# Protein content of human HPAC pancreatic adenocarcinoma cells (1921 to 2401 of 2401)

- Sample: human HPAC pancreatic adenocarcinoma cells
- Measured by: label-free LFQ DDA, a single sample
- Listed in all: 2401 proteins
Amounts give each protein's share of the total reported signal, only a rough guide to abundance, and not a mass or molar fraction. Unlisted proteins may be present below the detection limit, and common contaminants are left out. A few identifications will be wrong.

| gene | description | share (ppm) |
| --- | --- | --- |
| ARF5 | ADP-ribosylation factor 5 | 24 |
| CLPTM1 | Putative lipid scramblase CLPTM1 | 24 |
| RAB3GAP1 | Rab3 GTPase-activating protein catalytic subunit | 24 |
| AASDHPPT | L-aminoadipate-semialdehyde dehydrogenase-phosphopantetheinyl transferase | 24 |
| WDR18 | WD repeat-containing protein 18 | 24 |
| RACGAP1 | Rac GTPase-activating protein 1 | 23 |
| ITPR3 | Inositol 1,4,5-trisphosphate-gated calcium channel ITPR3 | 23 |
| NELFA | Negative elongation factor A | 23 |
| KIFBP | KIF-binding protein | 23 |
| NUP43 | Nucleoporin Nup43 | 23 |
| RRAS | Ras-related protein R-Ras | 23 |
| RPF2 | Ribosome production factor 2 homolog | 23 |
| CNOT9 | CCR4-NOT transcription complex subunit 9 | 23 |
| RNF2 | E3 ubiquitin-protein ligase RING2 | 23 |
| MLPH | Melanophilin | 23 |
| AP3M1 | AP-3 complex subunit mu-1 | 23 |
| SEC23A | Protein transport protein Sec23A | 23 |
| BCAS2 | Pre-mRNA-splicing factor SPF27 | 23 |
| WDHD1 | WD repeat and HMG-box DNA-binding protein 1 | 23 |
| KIF23 | Kinesin-like protein KIF23 | 23 |
| NUP54 | Nucleoporin p54 | 23 |
| IGBP1 | Immunoglobulin-binding protein 1 | 23 |
| SHMT1 | Serine hydroxymethyltransferase, cytosolic | 23 |
| AIFM2 | Ferroptosis suppressor protein 1 | 23 |
| PQBP1 | Polyglutamine-binding protein 1 | 23 |
| DIABLO | Diablo IAP-binding mitochondrial protein | 23 |
| PCYT1A | Choline-phosphate cytidylyltransferase A | 23 |
| FLOT1 | Flotillin-1 | 23 |
| MRPL47 | Large ribosomal subunit protein uL29m | 23 |
| BAG2 | BAG family molecular chaperone regulator 2 | 23 |
| DOCK7 | Dedicator of cytokinesis protein 7 | 23 |
| SKIC8 | Superkiller complex protein 8 | 23 |
| GPHN | Gephyrin | 23 |
| MRPS9 | Small ribosomal subunit protein uS9m | 23 |
| ANXA10 | Annexin A10 | 23 |
| UBE2T | Ubiquitin-conjugating enzyme E2 T | 23 |
| PCYT2 | Ethanolamine-phosphate cytidylyltransferase | 23 |
| NDUFS2 | NADH dehydrogenase [ubiquinone] iron-sulfur protein 2, mitochondrial | 22 |
| EPS15 | Epidermal growth factor receptor substrate 15 | 22 |
| MRPL38 | Large ribosomal subunit protein mL38 | 22 |
| HEXIM1 | Protein HEXIM1 | 22 |
| ENO2 | Gamma-enolase | 22 |
| PPM1A | Protein phosphatase 1A | 22 |
| BCAP29 | B-cell receptor-associated protein 29 | 22 |
| NAT10 | RNA cytidine acetyltransferase | 22 |
| TGOLN2 | Trans-Golgi network integral membrane protein 2 | 22 |
| FAH | Fumarylacetoacetase | 22 |
| ARMT1 | Damage-control phosphatase ARMT1 | 22 |
| CHLSN | Protein cholesin | 22 |
| SMARCA4/SMARCA2 | SWI/SNF-related matrix-associated actin-dependent regulator of chromatin subfamily A member 4 | 22 |
| CMBL | Carboxymethylenebutenolidase homolog | 22 |
| CIAO2B | Cytosolic iron-sulfur assembly component 2B | 22 |
| ZC3H4 | Zinc finger CCCH domain-containing protein 4 | 22 |
| PCDH1 | Protocadherin-1 | 22 |
| UBE2L6 | Ubiquitin/ISG15-conjugating enzyme E2 L6 | 22 |
| KDM1A | Lysine-specific histone demethylase 1A | 22 |
| ARHGAP18 | Rho GTPase-activating protein 18 | 22 |
| STXBP3 | Syntaxin-binding protein 3 | 22 |
| RPS6KB1 | Ribosomal protein S6 kinase beta-1 | 22 |
| DNAJB6 | DnaJ homolog subfamily B member 6 | 22 |
| TRAPPC3 | Trafficking protein particle complex subunit 3 | 22 |
| COLGALT1 | Procollagen galactosyltransferase 1 | 22 |
| LSM14A | Protein LSM14 homolog A | 21 |
| NIT1 | Deaminated glutathione amidase | 21 |
| PRPF31 | U4/U6 small nuclear ribonucleoprotein Prp31 | 21 |
| DNAJC10 | DnaJ homolog subfamily C member 10 | 21 |
| DERA | Deoxyribose-phosphate aldolase | 21 |
| ANXA8L1 | Annexin A8-like protein 1 | 21 |
| TSNAX | Translin-associated protein X | 21 |
| PMVK | Phosphomevalonate kinase | 21 |
| TMEM43 | Transmembrane protein 43 | 21 |
| PCLAF | PCNA-associated factor | 21 |
| SWAP70 | Switch-associated protein 70 | 21 |
| IAH1 | Isoamyl acetate-hydrolyzing esterase 1 homolog | 21 |
| RPAP3 | RNA polymerase II-associated protein 3 | 21 |
| DCTPP1 | dCTP pyrophosphatase 1 | 21 |
| CDCP1 | CUB domain-containing protein 1 | 21 |
| CEP170 | Centrosomal protein of 170 kDa | 21 |
| NUP88 | Nuclear pore complex protein Nup88 | 21 |
| EXOSC7 | Exosome complex component RRP42 | 21 |
| THEM6 | Protein THEM6 | 21 |
| PGM3 | Phosphoacetylglucosamine mutase | 21 |
| HTRA1 | Serine protease HTRA1 | 21 |
| AP2A2 | AP-2 complex subunit alpha-2 | 21 |
| CSNK1A1 | Casein kinase I isoform alpha | 21 |
| KPNA1 | Importin subunit alpha-5 | 21 |
| PLOD3 | Multifunctional procollagen lysine hydroxylase and glycosyltransferase LH3 | 21 |
| APOBEC3B | DNA dC->dU-editing enzyme APOBEC-3B | 21 |
| C11orf54 | Ester hydrolase C11orf54 | 21 |
| CTSS | Cathepsin S | 20 |
| LAMTOR2 | Ragulator complex protein LAMTOR2 | 20 |
| AAK1 | AP2-associated protein kinase 1 | 20 |
| LCLAT1 | Lysocardiolipin acyltransferase 1 | 20 |
| FLOT2 | Flotillin-2 | 20 |
| IST1 | IST1 homolog | 20 |
| PLOD1 | Procollagen-lysine,2-oxoglutarate 5-dioxygenase 1 | 20 |
| HNRNPLL | Heterogeneous nuclear ribonucleoprotein L-like | 20 |
| GLRX5 | Glutaredoxin-related protein 5, mitochondrial | 20 |
| MRPS34 | Small ribosomal subunit protein mS34 | 20 |
| MRPL50 | Large ribosomal subunit protein mL50 | 20 |
| DHRS4 | Dehydrogenase/reductase SDR family member 4 | 20 |
| TRNT1 | CCA tRNA nucleotidyltransferase 1, mitochondrial | 20 |
| VPS28 | Vacuolar protein sorting-associated protein 28 homolog | 20 |
| SREK1 | Splicing regulatory glutamine/lysine-rich protein 1 | 20 |
| DARS2 | Aspartate--tRNA ligase, mitochondrial | 20 |
| EXOC8 | Exocyst complex component 8 | 20 |
| ATP6V1G1 | V-type proton ATPase subunit G 1 | 20 |
| GTF2B | Transcription initiation factor IIB | 20 |
| ZC3H11A | Zinc finger CCCH domain-containing protein 11A | 20 |
| TOR1AIP1 | Torsin-1A-interacting protein 1 | 20 |
| PIH1D1 | PIH1 domain-containing protein 1 | 20 |
| GNL3 | Guanine nucleotide-binding protein-like 3 | 20 |
| TNS3 | Tensin-3 | 20 |
| HTATSF1 | 17S U2 SnRNP complex component HTATSF1 | 20 |
| UBE2H | Ubiquitin-conjugating enzyme E2 H | 20 |
| POLB | DNA polymerase beta | 20 |
| SNX9 | Sorting nexin-9 | 20 |
| GMPPA | Mannose-1-phosphate guanylyltransferase regulatory subunit alpha | 19 |
| DLG1 | Disks large homolog 1 | 19 |
| SDC4 | Syndecan-4 | 19 |
| NUP37 | Nucleoporin Nup37 | 19 |
| PARP4 | Protein mono-ADP-ribosyltransferase PARP4 | 19 |
| CD46 | Membrane cofactor protein | 19 |
| PRNP | Major prion protein | 19 |
| POLDIP2 | Polymerase delta-interacting protein 2 | 19 |
| ATP6V1H | V-type proton ATPase subunit H | 19 |
| WDR75 | WD repeat-containing protein 75 | 19 |
| UBA5 | Ubiquitin-like modifier-activating enzyme 5 | 19 |
| MRPL39 | Large ribosomal subunit protein mL39 | 19 |
| PPP6R2 | Serine/threonine-protein phosphatase 6 regulatory subunit 2 | 19 |
| ADPRS | ADP-ribosylhydrolase ARH3 | 19 |
| MVK | Mevalonate kinase | 19 |
| AGK | Acylglycerol kinase, mitochondrial | 19 |
| NDUFB3 | NADH dehydrogenase [ubiquinone] 1 beta subcomplex subunit 3 | 19 |
| ALDH4A1 | Delta-1-pyrroline-5-carboxylate dehydrogenase, mitochondrial | 19 |
| PHAX | Phosphorylated adapter RNA export protein | 19 |
| PYCARD | Apoptosis-associated speck-like protein containing a CARD | 19 |
| RMDN1 | Regulator of microtubule dynamics protein 1 | 19 |
| MRPL24 | Large ribosomal subunit protein uL24m | 19 |
| RFC5 | Replication factor C subunit 5 | 19 |
| UBQLN2 | Ubiquilin-2 | 19 |
| CAMK2G | Calcium/calmodulin-dependent protein kinase type II subunit gamma | 19 |
| NUDT15 | Nucleotide triphosphate diphosphatase NUDT15 | 19 |
| HYPK | Huntingtin-interacting protein K | 19 |
| ISOC2 | Isochorismatase domain-containing protein 2 | 19 |
| MRPS5 | Small ribosomal subunit protein uS5m | 19 |
| STAMBP | STAM-binding protein | 19 |
| TMED2 | Transmembrane emp24 domain-containing protein 2 | 19 |
| NUDT19 | Acyl-coenzyme A diphosphatase NUDT19 | 19 |
| PPID | Peptidyl-prolyl cis-trans isomerase D | 19 |
| NHLRC2 | NHL repeat-containing protein 2 | 19 |
| UTP14A | U3 small nucleolar RNA-associated protein 14 homolog A | 19 |
| RBMS2 | RNA-binding motif, single-stranded-interacting protein 2 | 19 |
| FN1 | Fibronectin | 19 |
| RRP9 | U3 small nucleolar RNA-interacting protein 2 | 19 |
| PUM1 | Pumilio homolog 1 | 19 |
| OAS2 | 2'-5'-oligoadenylate synthase 2 | 18 |
| AGFG1 | Arf-GAP domain and FG repeat-containing protein 1 | 18 |
| RHOT2 | Mitochondrial Rho GTPase 2 | 18 |
| CYB5R1 | NADH-cytochrome b5 reductase 1 | 18 |
| TRIM29 | Tripartite motif-containing protein 29 | 18 |
| PRPSAP2 | Phosphoribosyl pyrophosphate synthase-associated protein 2 | 18 |
| GYS1 | Glycogen [starch] synthase, muscle | 18 |
| OXSR1 | Serine/threonine-protein kinase OSR1 | 18 |
| MRPL4 | Large ribosomal subunit protein uL4m | 18 |
| CLPTM1L | Lipid scramblase CLPTM1L | 18 |
| PKIB | cAMP-dependent protein kinase inhibitor beta | 18 |
| ADNP | Activity-dependent neuroprotector homeobox protein | 18 |
| NOL9 | Polynucleotide 5'-hydroxyl-kinase NOL9 | 18 |
| ELP1 | Elongator complex protein 1 | 18 |
| CPSF3 | Cleavage and polyadenylation specificity factor subunit 3 | 18 |
| RIC8A | Chaperone Ric-8A | 18 |
| TINAGL1 | Tubulointerstitial nephritis antigen-like | 18 |
| RRP1B | Ribosomal RNA processing protein 1 homolog B | 18 |
| Q6ZSR9 | Uncharacterized protein FLJ45252 | 18 |
| MRPL3 | Large ribosomal subunit protein uL3m | 18 |
| H1-0 | Histone H1.0 | 18 |
| AGL | Glycogen debranching enzyme | 18 |
| P4HA2 | Prolyl 4-hydroxylase subunit alpha-2 | 18 |
| POLR2E | DNA-directed RNA polymerases I, II, and III subunit RPABC1 | 18 |
| USP39 | Ubiquitin carboxyl-terminal hydrolase 39 | 18 |
| DCUN1D1 | DCN1-like protein 1 | 18 |
| EHD2 | EH domain-containing protein 2 | 18 |
| TXNDC9 | Thioredoxin domain-containing protein 9 | 18 |
| MGLL | Monoglyceride lipase | 18 |
| CLASP1 | CLIP-associating protein 1 | 18 |
| HACD3 | Very-long-chain (3R)-3-hydroxyacyl-CoA dehydratase 3 | 17 |
| TKFC | Triokinase/FMN cyclase | 17 |
| NPC1 | NPC intracellular cholesterol transporter 1 | 17 |
| CSTF3 | Cleavage stimulation factor subunit 3 | 17 |
| GSDMD | Gasdermin-D | 17 |
| KIF2A | Kinesin-like protein KIF2A | 17 |
| TOP2A | DNA topoisomerase 2-alpha | 17 |
| PUM3 | Pumilio homolog 3 | 17 |
| USP15 | Ubiquitin carboxyl-terminal hydrolase 15 | 17 |
| BRD4 | Bromodomain-containing protein 4 | 17 |
| AP1G2 | AP-1 complex subunit gamma-like 2 | 17 |
| OXA1L | Mitochondrial inner membrane protein OXA1L | 17 |
| MRPS23 | Small ribosomal subunit protein mS23 | 17 |
| NDUFA7 | NADH dehydrogenase [ubiquinone] 1 alpha subcomplex subunit 7 | 17 |
| TRIR | Telomerase RNA component interacting RNase | 17 |
| IRF3 | Interferon regulatory factor 3 | 17 |
| PPM1B | Protein phosphatase 1B | 17 |
| MICALL1 | MICAL-like protein 1 | 17 |
| BICD2 | Protein bicaudal D homolog 2 | 17 |
| MARK2 | Serine/threonine-protein kinase MARK2 | 17 |
| UBL4A | Ubiquitin-like protein 4A | 17 |
| PPP2R5C | Serine/threonine-protein phosphatase 2A 56 kDa regulatory subunit gamma isoform | 17 |
| CLPP | ATP-dependent Clp protease proteolytic subunit, mitochondrial | 16 |
| RBM47 | RNA-binding protein 47 | 16 |
| PTPN12 | Tyrosine-protein phosphatase non-receptor type 12 | 16 |
| URI1 | Unconventional prefoldin RPB5 interactor 1 | 16 |
| C11orf68 | UPF0696 protein C11orf68 | 16 |
| SEH1L | Nucleoporin SEH1 | 16 |
| SYMPK | Symplekin | 16 |
| BUD31 | Protein BUD31 homolog | 16 |
| PRRC2A | Protein PRRC2A | 16 |
| THOC2 | THO complex subunit 2 | 16 |
| ABCF3 | ATP-binding cassette sub-family F member 3 | 16 |
| RBM15 | RNA-binding protein 15 | 16 |
| DDX50 | ATP-dependent RNA helicase DDX50 | 16 |
| DHX36 | ATP-dependent DNA/RNA helicase DHX36 | 16 |
| HMBS | Porphobilinogen deaminase | 16 |
| CASP8 | Caspase-8 | 16 |
| FXR2 | RNA-binding protein FXR2 | 16 |
| SPOUT1 | 28S rRNA (uridine-N(3))-methyltransferase | 16 |
| IK | Protein Red | 16 |
| HSPA14 | Heat shock 70 kDa protein 14 | 16 |
| PTPRK | Receptor-type tyrosine-protein phosphatase kappa | 16 |
| PPP2R5E | Serine/threonine-protein phosphatase 2A 56 kDa regulatory subunit epsilon isoform | 16 |
| MRPL16 | Large ribosomal subunit protein uL16m | 16 |
| NUB1 | NEDD8 ultimate buster 1 | 16 |
| RTCA | RNA 3'-terminal phosphate cyclase | 16 |
| MTX1 | Metaxin-1 | 16 |
| RFC4 | Replication factor C subunit 4 | 16 |
| CSNK1D | Casein kinase I isoform delta | 15 |
| STK26 | Serine/threonine-protein kinase 26 | 15 |
| PCID2 | PCI domain-containing protein 2 | 15 |
| PTCD3 | Small ribosomal subunit protein mS39 | 15 |
| DNTTIP2 | Deoxynucleotidyltransferase terminal-interacting protein 2 | 15 |
| DPP7 | Dipeptidyl peptidase 2 | 15 |
| WDR36 | WD repeat-containing protein 36 | 15 |
| LAMTOR1 | Ragulator complex protein LAMTOR1 | 15 |
| EIF4E2 | Eukaryotic translation initiation factor 4E type 2 | 15 |
| MAFF | Transcription factor MafF | 15 |
| GTPBP4 | GTP-binding protein 4 | 15 |
| MYH10 | Myosin-10 | 15 |
| RAD23A | UV excision repair protein RAD23 homolog A | 15 |
| PPP4C | Serine/threonine-protein phosphatase 4 catalytic subunit | 15 |
| NUP85 | Nuclear pore complex protein Nup85 | 15 |
| CCDC86 | Coiled-coil domain-containing protein 86 | 15 |
| MPI | Mannose-6-phosphate isomerase | 15 |
| SIN3A | Paired amphipathic helix protein Sin3a | 15 |
| FRYL | Protein furry homolog-like | 15 |
| NLE1 | Notchless protein homolog 1 | 15 |
| CCNK | Cyclin-K | 15 |
| MEAK7 | MTOR-associated protein MEAK7 | 15 |
| ASCC3 | Activating signal cointegrator 1 complex subunit 3 | 15 |
| MEPCE | 7SK snRNA methylphosphate capping enzyme | 15 |
| EIF2B5 | Translation initiation factor eIF2B subunit epsilon | 15 |
| AUP1 | Lipid droplet-regulating VLDL assembly factor AUP1 | 15 |
| CLNS1A | Methylosome subunit pICln | 15 |
| RAP1A | Ras-related protein Rap-1A | 15 |
| IFT25 | Intraflagellar transport protein 25 homolog | 15 |
| NSA2 | Ribosome biogenesis protein NSA2 homolog | 15 |
| WDR33 | pre-mRNA 3' end processing protein WDR33 | 15 |
| DDX54 | ATP-dependent RNA helicase DDX54 | 15 |
| FAM136A | Protein FAM136A | 15 |
| DDX60L | Probable ATP-dependent RNA helicase DDX60-like | 15 |
| MRPL13 | Large ribosomal subunit protein uL13m | 15 |
| UQCC1 | Ubiquinol-cytochrome c reductase complex assembly factor 1 | 14 |
| WDR3 | WD repeat-containing protein 3 | 14 |
| MAPK13 | Mitogen-activated protein kinase 13 | 14 |
| ATG7 | Ubiquitin-like modifier-activating enzyme ATG7 | 14 |
| UBAP2 | Ubiquitin-associated protein 2 | 14 |
| TEX10 | Testis-expressed protein 10 | 14 |
| PPP4R1 | Serine/threonine-protein phosphatase 4 regulatory subunit 1 | 14 |
| SRP19 | Signal recognition particle 19 kDa protein | 14 |
| MRPL2 | Large ribosomal subunit protein uL2m | 14 |
| SLC25A4 | ADP/ATP translocase 1 | 14 |
| RBX1 | E3 ubiquitin-protein ligase RBX1 | 14 |
| RAPH1 | Ras-associated and pleckstrin homology domains-containing protein 1 | 14 |
| KLC2 | Kinesin light chain 2 | 14 |
| MRPS18B | Small ribosomal subunit protein mS40 | 14 |
| KIF4A/KIF4B | Chromosome-associated kinesin KIF4A | 14 |
| DPM1 | Dolichol-phosphate mannosyltransferase subunit 1 | 14 |
| THYN1 | Thymocyte nuclear protein 1 | 14 |
| PWP1 | Periodic tryptophan protein 1 homolog | 14 |
| ARHGEF7 | Rho guanine nucleotide exchange factor 7 | 14 |
| BYSL | Bystin | 14 |
| KDM3B | Lysine-specific demethylase 3B | 14 |
| HIBCH | 3-hydroxyisobutyryl-CoA hydrolase, mitochondrial | 14 |
| PRSS23 | Serine protease 23 | 14 |
| AKAP1 | A-kinase anchor protein 1, mitochondrial | 13 |
| RIMOC1 | RAB7A-interacting MON1-CCZ1 complex subunit 1 | 13 |
| PPFIA1 | Liprin-alpha-1 | 13 |
| MPDU1 | Mannose-P-dolichol utilization defect 1 protein | 13 |
| GTF2F1 | General transcription factor IIF subunit 1 | 13 |
| EHBP1L1 | EH domain-binding protein 1-like protein 1 | 13 |
| BCL2L13 | Bcl-2-like protein 13 | 13 |
| RNF214 | RING finger protein 214 | 13 |
| DBT | Lipoamide acyltransferase component of branched-chain alpha-keto acid dehydrogenase complex, mitochondrial | 13 |
| CPSF1 | Cleavage and polyadenylation specificity factor subunit 1 | 13 |
| RABL6 | Rab-like protein 6 | 13 |
| HOOK1 | Protein Hook homolog 1 | 13 |
| PPCS | Phosphopantothenate--cysteine ligase | 13 |
| CDKN2AIP | CDKN2A-interacting protein | 13 |
| OSBPL9 | Oxysterol-binding protein-related protein 9 | 13 |
| TUBGCP2 | Gamma-tubulin complex component 2 | 13 |
| PSME3IP1 | PSME3-interacting protein | 13 |
| TNPO2 | Transportin-2 | 13 |
| MRPL21 | Large ribosomal subunit protein bL21m | 13 |
| PCSK9 | Proprotein convertase subtilisin/kexin type 9 | 13 |
| WASHC2C/WASHC2A | WASH complex subunit 2C | 13 |
| RPS6KA3 | Ribosomal protein S6 kinase alpha-3 | 13 |
| POLR2I | DNA-directed RNA polymerase II subunit RPB9 | 13 |
| EPN1 | Epsin-1 | 13 |
| GIT1 | ARF GTPase-activating protein GIT1 | 12 |
| TNC | Tenascin | 12 |
| LRRC8A | Volume-regulated anion channel subunit LRRC8A | 12 |
| LRRFIP2 | Leucine-rich repeat flightless-interacting protein 2 | 12 |
| RAB8A | Ras-related protein Rab-8A | 12 |
| DNAAF10 | Dynein axonemal assembly factor 10 | 12 |
| TRIOBP | TRIO and F-actin-binding protein | 12 |
| FERMT2 | Fermitin family homolog 2 | 12 |
| MRPL44 | Large ribosomal subunit protein mL44 | 12 |
| MRPS6 | Small ribosomal subunit protein bS6m | 12 |
| RBM26 | RNA-binding protein 26 | 12 |
| TFPI | Tissue factor pathway inhibitor | 12 |
| TAPBP | Tapasin | 12 |
| TMEM70 | Transmembrane protein 70, mitochondrial | 12 |
| MAD1L1 | Mitotic spindle assembly checkpoint protein MAD1 | 12 |
| RRM1 | Ribonucleoside-diphosphate reductase large subunit | 12 |
| WWTR1 | WW domain-containing transcription regulator protein 1 | 12 |
| OSBPL10 | Oxysterol-binding protein-related protein 10 | 12 |
| MED15 | Mediator of RNA polymerase II transcription subunit 15 | 12 |
| CLPX | ATP-dependent clpX-like chaperone, mitochondrial | 12 |
| MIEN1 | Migration and invasion enhancer 1 | 12 |
| WLS | Protein wntless homolog | 12 |
| DIP2B | Disco-interacting protein 2 homolog B | 12 |
| KIF2C | Kinesin-like protein KIF2C | 12 |
| RTF1 | RNA polymerase-associated protein RTF1 homolog | 12 |
| LARP7 | La-related protein 7 | 12 |
| HELZ2 | 3'-5' exoribonuclease HELZ2 | 12 |
| ITGB5 | Integrin beta-5 | 12 |
| HSPG2 | Basement membrane-specific heparan sulfate proteoglycan core protein | 12 |
| TRMT1 | tRNA (guanine(26)-N(2))-dimethyltransferase | 12 |
| LRRC1 | Leucine-rich repeat-containing protein 1 | 12 |
| RASA1 | Ras GTPase-activating protein 1 | 12 |
| WNK1 | Serine/threonine-protein kinase WNK1 | 12 |
| MACROD1 | ADP-ribose glycohydrolase MACROD1 | 12 |
| NDUFA10 | NADH dehydrogenase [ubiquinone] 1 alpha subcomplex subunit 10, mitochondrial | 12 |
| ATP2C1 | Calcium-transporting ATPase type 2C member 1 | 12 |
| SCAF1 | Splicing factor, arginine/serine-rich 19 | 12 |
| MAP1B | Microtubule-associated protein 1B | 12 |
| VPS37B | Vacuolar protein sorting-associated protein 37B | 11 |
| RBM10 | RNA-binding protein 10 | 11 |
| IGF2R | Cation-independent mannose-6-phosphate receptor | 11 |
| RBBP5 | Retinoblastoma-binding protein 5 | 11 |
| MRPS17 | Small ribosomal subunit protein uS17m | 11 |
| CHMP1A | Charged multivesicular body protein 1a | 11 |
| ARFGAP1 | ADP-ribosylation factor GTPase-activating protein 1 | 11 |
| SPATS2 | Spermatogenesis-associated serine-rich protein 2 | 11 |
| AQR | RNA helicase aquarius | 11 |
| EXOC5 | Exocyst complex component 5 | 11 |
| OTUD4 | OTU domain-containing protein 4 | 11 |
| DCUN1D5 | DCN1-like protein 5 | 11 |
| CD2BP2 | CD2 antigen cytoplasmic tail-binding protein 2 | 11 |
| GLMN | Glomulin | 11 |
| SLMAP | Sarcolemmal membrane-associated protein | 11 |
| IFI16 | Gamma-interferon-inducible protein 16 | 11 |
| PSPH | Phosphoserine phosphatase | 11 |
| RCL1 | RNA 3'-terminal phosphate cyclase-like protein | 11 |
| EIF2B4 | Translation initiation factor eIF2B subunit delta | 10 |
| ARFGAP3 | ADP-ribosylation factor GTPase-activating protein 3 | 10 |
| ANGPTL2 | Angiopoietin-related protein 2 | 10 |
| MPZL2 | Myelin protein zero-like protein 2 | 10 |
| NOP14 | Nucleolar protein 14 | 10 |
| PRC1 | Protein regulator of cytokinesis 1 | 10 |
| NIPBL | Nipped-B-like protein | 10 |
| CSK | Tyrosine-protein kinase CSK | 10 |
| USP24 | Ubiquitin carboxyl-terminal hydrolase 24 | 10 |
| ACTR1B | Beta-centractin | 10 |
| NCK1 | SH2/SH3 adapter protein NCK1 | 9.9 |
| LPCAT1 | Lysophosphatidylcholine acyltransferase 1 | 9.9 |
| EXOSC2 | Exosome complex component RRP4 | 9.9 |
| IPO11 | Importin-11 | 9.9 |
| ABCC1 | Multidrug resistance-associated protein 1 | 9.8 |
| RPRD1A | Regulation of nuclear pre-mRNA domain-containing protein 1A | 9.7 |
| DCTN5 | Dynactin subunit 5 | 9.7 |
| RRP15 | RRP15-like protein | 9.7 |
| TUFT1 | Tuftelin | 9.5 |
| AFG2A | ATPase family gene 2 protein homolog A | 9.5 |
| OGA | Protein O-GlcNAcase | 9.5 |
| TOM1 | Target of Myb1 membrane trafficking protein | 9.4 |
| ABHD10 | Palmitoyl-protein thioesterase ABHD10, mitochondrial | 9.4 |
| CPOX | Oxygen-dependent coproporphyrinogen-III oxidase, mitochondrial | 9.4 |
| GNL1 | Guanine nucleotide-binding protein-like 1 | 9.3 |
| EXOSC1 | Exosome complex component CSL4 | 9.3 |
| CLUH | Clustered mitochondria homolog | 9.1 |
| CLASP2 | CLIP-associating protein 2 | 9.1 |
| MKI67 | Proliferation marker protein Ki-67 | 9 |
| PHF14 | PHD finger protein 14 | 8.9 |
| CDC73 | Parafibromin | 8.8 |
| MALSU1 | Mitochondrial assembly of ribosomal large subunit protein 1 | 8.8 |
| PRPF38A | Pre-mRNA-splicing factor 38A | 8.8 |
| BRK1 | Protein BRICK1 | 8.7 |
| CMTR1 | Cap-specific mRNA (nucleoside-2'-O-)-methyltransferase 1 | 8.7 |
| LLGL2 | LLGL scribble cell polarity complex component 2 | 8.6 |
| ATG16L1 | Autophagy-related protein 16-1 | 8.5 |
| ITGB8 | Integrin beta-8 | 8.5 |
| ETS1 | Protein C-ets-1 | 8.3 |
| ABR | Active breakpoint cluster region-related protein | 8.3 |
| POLR1A | DNA-directed RNA polymerase I subunit RPA1 | 8.1 |
| SELENOF | Selenoprotein F | 8 |
| EED | Polycomb protein EED | 8 |
| LAS1L | Ribosomal biogenesis protein LAS1L | 7.9 |
| MSMO1 | Methylsterol monooxygenase 1 | 7.9 |
| MRPL53 | Large ribosomal subunit protein mL53 | 7.9 |
| PPP6R1 | Serine/threonine-protein phosphatase 6 regulatory subunit 1 | 7.8 |
| XRCC4 | DNA repair protein XRCC4 | 7.5 |
| MRPS25 | Small ribosomal subunit protein mS25 | 7.4 |
| KLC3 | Kinesin light chain 3 | 7.3 |
| TBCE | Tubulin-specific chaperone E | 7 |
| DNAJB12 | DnaJ homolog subfamily B member 12 | 6.9 |
| NFXL1 | NF-X1-type zinc finger protein NFXL1 | 6.9 |
| NOL6 | Nucleolar protein 6 | 6.7 |
| SDHD | Succinate dehydrogenase [ubiquinone] cytochrome b small subunit, mitochondrial | 6.7 |
| NFKBIB | NF-kappa-B inhibitor beta | 6.7 |
| MYD88 | Myeloid differentiation primary response protein MyD88 | 6.6 |
| CHAMP1 | Chromosome alignment-maintaining phosphoprotein 1 | 6.4 |
| CYTH2/CYTH1/CYTH3 | Cytohesin-2 | 6.3 |
| YTHDC1 | YTH domain-containing protein 1 | 6.3 |
| LDAH | Lipid droplet-associated hydrolase | 6.1 |
| SH2D3A | SH2 domain-containing protein 3A | 6.1 |
| C5orf22 | UPF0489 protein C5orf22 | 6 |
| SNF8 | Vacuolar-sorting protein SNF8 | 5.8 |
| CTTNBP2NL | CTTNBP2 N-terminal-like protein | 5.8 |
| TMEM214 | Transmembrane protein 214 | 5.8 |
| PIK3C3 | Phosphatidylinositol 3-kinase catalytic subunit type 3 | 5.7 |
| TBC1D1 | TBC1 domain family member 1 | 5.6 |
| CNOT10 | CCR4-NOT transcription complex subunit 10 | 5.6 |
| DDX52 | Probable ATP-dependent RNA helicase DDX52 | 5.5 |
| MYO19 | Unconventional myosin-XIX | 5.4 |
| WDR11 | WD repeat-containing protein 11 | 5.4 |
| WAC | WW domain-containing adapter protein with coiled-coil | 5.3 |
| HYI | Putative hydroxypyruvate isomerase | 5.3 |
| SNX4 | Sorting nexin-4 | 5.3 |
| ZC3H13 | Zinc finger CCCH domain-containing protein 13 | 5.1 |
| CDK7 | Cyclin-dependent kinase 7 | 5.1 |
| ARHGAP35 | Rho GTPase-activating protein 35 | 5 |
| NCBP3 | Nuclear cap-binding protein subunit 3 | 4.7 |
| ARHGEF28 | Rho guanine nucleotide exchange factor 28 | 4.6 |
| LRCH3 | DISP complex protein LRCH3 | 4.5 |
| UBE2O | (E3-independent) E2 ubiquitin-conjugating enzyme | 4.4 |
| TOM1L2 | TOM1-like protein 2 | 4.3 |
| RIF1 | Telomere-associated protein RIF1 | 4.3 |
| TMEM59 | Transmembrane protein 59 | 4.2 |
| UGCG | Ceramide glucosyltransferase | 4.1 |
| EHMT1 | Histone-lysine N-methyltransferase EHMT1 | 4.1 |
| UNC93B1 | Protein unc-93 homolog B1 | 4 |
| UBAC2 | Ubiquitin-associated domain-containing protein 2 | 3.9 |
| ZC3H7B | Zinc finger CCCH domain-containing protein 7B | 3.7 |
| B4GALT5 | Beta-1,4-galactosyltransferase 5 | 3.3 |
| SHROOM3 | Protein Shroom3 | 3.2 |
| ARHGEF5 | Rho guanine nucleotide exchange factor 5 | 3.2 |
| SHOC2 | Leucine-rich repeat protein SHOC-2 | 3.1 |
| NSD3 | Histone-lysine N-methyltransferase NSD3 | 3.1 |
| NRP2 | Neuropilin-2 | 3 |
| OTULIN | Ubiquitin thioesterase otulin | 2.8 |
| CACUL1 | CDK2-associated and cullin domain-containing protein 1 | 2.8 |
| MBOAT2 | Membrane-bound glycerophospholipid O-acyltransferase 2 | 2.8 |
| GPR39 | G-protein coupled receptor 39 | 2.7 |
| TRAPPC5 | Trafficking protein particle complex subunit 5 | 2.5 |
| NCAPG2 | Condensin-2 complex subunit G2 | 2.1 |
| ARHGEF18 | Rho guanine nucleotide exchange factor 18 | 2 |
| JMJD1C | Probable JmjC domain-containing histone demethylation protein 2C | 1.8 |
| SPECC1L | Cytospin-A | 1 |
| MELK | Maternal embryonic leucine zipper kinase | 0.78 |
| ARAP3 | Arf-GAP with Rho-GAP domain, ANK repeat and PH domain-containing protein 3 | 0.67 |
| CCDC85C | Coiled-coil domain-containing protein 85C | 0.6 |